Title: Selenocysteine-specific elongation factor, putative (PF3D7_0110100) in Plasmodium falciparum

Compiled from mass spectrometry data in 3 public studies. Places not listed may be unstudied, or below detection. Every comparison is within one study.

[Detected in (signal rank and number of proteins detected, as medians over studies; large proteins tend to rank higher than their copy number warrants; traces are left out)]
  cultured cells	no. 2100 of 3900 (2 studies, 1700 to 2500)
  asexual blood stage (Plasmodium falciparum with Homo sapiens)	no. 3000 of 5900 (1 study)

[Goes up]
  Plasmodium falciparum parasites in cultured human red blood cells, whole cell lysate | GID2 knockout vs wild type | 1.6x (n=5)